== Ptbp3, Polypyrimidine tract-binding protein 3 in Rattus norvegicus ==

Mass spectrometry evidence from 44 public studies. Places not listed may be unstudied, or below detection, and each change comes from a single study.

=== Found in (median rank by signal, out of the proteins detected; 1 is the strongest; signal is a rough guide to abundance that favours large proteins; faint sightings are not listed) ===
• thymus [#420 of 3800 (1 study)]
• NR8383 cells [#680 of 6000 (1 study)]
• ovary [#450 of 2400 (1 study)]
• INS-1 cells [#1000 of 5000 (1 study)]
• kidney tubules [#1200 of 5900 (1 study)]
• spleen [#920 of 2600 (1 study)]
• submandibular gland [#1300 of 4700 (1 study)]
• lung [#1400 of 5100 (3 studies, 880 to 1900)]
• glomerulus [#1600 of 6200 (1 study)]
• neurointermediate lobe of pituitary [#1800 of 7400 (2 studies, 1200 to 2400)]
• INS-1E cells [#2200 of 10000 (1 study)]
• prostate [#1400 of 3900 (1 study)]
• primitive heart tube [#1900 of 7100 (1 study)]
• cultured neuronal cells [#1800 of 6300 (1 study)]
• cardiomyocytes [#1800 of 5500 (1 study)]
• kidney [#1800 of 5100 (5 studies, 1700 to 3400)]
• bone marrow mesenchymal stromal cells [#2200 of 7300 (1 study)]
• heart primordium [#2200 of 7200 (1 study)]
• PC12 cells [#1700 of 3600 (3 studies, 950 to 1800)]
• astrocytes [#1800 of 3700 (1 study)]
• spinal cord [#2800 of 5500 (4 studies, 1600 to 3400)]
• RCS cells [#2200 of 3400 (1 study)]
• INS-1 832/13 cells [#2200 of 3200 (1 study)]
• liver [#2300 of 3500 (7 studies, 1600 to 3400)]
• R28 cells [#2500 of 4200 (1 study)]
• heart [#3000 of 5700 (2 studies, 2000 to 3900)]
• skeletal muscle [#2300 of 3400 (1 study)]
• Sertoli cells [#2900 of 4400 (1 study)]
• testis [#3700 of 5600 (1 study)]

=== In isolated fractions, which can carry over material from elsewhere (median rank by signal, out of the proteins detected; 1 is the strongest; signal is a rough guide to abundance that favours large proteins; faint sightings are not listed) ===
• INS-1E cells, membranes [#1300 of 9300 (1 study)]
• INS-1E cells, nucleus [#1700 of 9300 (1 study)]
• liver, microsomes [#1500 of 5400 (1 study)]

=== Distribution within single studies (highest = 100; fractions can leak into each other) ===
• spleen 100, lung 50, kidney 34, liver 28, down to brain 6
• lung 100, skeletal muscle 77, kidney 68, testis 37
• fractions of INS-1E cells: membranes 100, nucleus 91, whole 55, cytoplasm 25

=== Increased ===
• angiotumoroid (tumor cells plus microvascular fragments) vs tumor cell spheroid, in angiotumoroids of primary rat breast tumor cells co-cultured with adipose-derived microvascular fragments in low-attachment culture vs spheroids of primary rat breast tumor cells grown in low-attachment culture: 1.5-fold (n=4)
• NHE6 knockout vs wild type, in hippocampus of 8.5-month-old male rats: 1.3-fold (n=7)
• 7-day myotubes vs undifferentiated myoblasts, in membrane-enriched fraction of rat L6 myoblast cell line differentiated into myotubes: 1.3-fold (n=3)
• Tbx18 transduction vs GFP transduction, in neonatal rat ventricular myocytes in culture: 1.4-fold (n=5)

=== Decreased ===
• ZSF1 obese HFpEF vs WKY control, in liver of rats: 1.5-fold (n=5)

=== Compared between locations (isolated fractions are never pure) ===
• cytoplasm vs total lysate, in Rattus norvegicus INS-1E cells: 2.7-fold lower (n=3)
• membrane fraction vs total lysate, in Rattus norvegicus INS-1E cells: 1.5-fold higher (n=3)
• nucleus vs total lysate, in Rattus norvegicus INS-1E cells: 1.6-fold higher (n=3)
• testis vs kidney, in Rattus norvegicus: 1.8-fold lower (n=4)